Oryza sativa Os06g0304600 protein (Os06g0304600) [Q5Z4E5]

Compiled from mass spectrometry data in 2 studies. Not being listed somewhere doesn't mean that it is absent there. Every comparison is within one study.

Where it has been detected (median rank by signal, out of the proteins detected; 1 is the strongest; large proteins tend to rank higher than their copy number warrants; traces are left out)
• shoot	rank 560 of 4300 (1 study)
• shoot (Oryza sativa with Rhizoctonia solani)	rank 560 of 4300 (1 study)
• leaf	rank 3300 of 6200 (1 study)

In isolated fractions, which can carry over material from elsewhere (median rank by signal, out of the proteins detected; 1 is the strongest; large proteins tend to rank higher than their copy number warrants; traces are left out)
• shoot, extracellular vesicles	rank 240 of 3900 (1 study)
• shoot, extracellular vesicles (Oryza sativa with Rhizoctonia solani)	rank 320 of 3300 (1 study)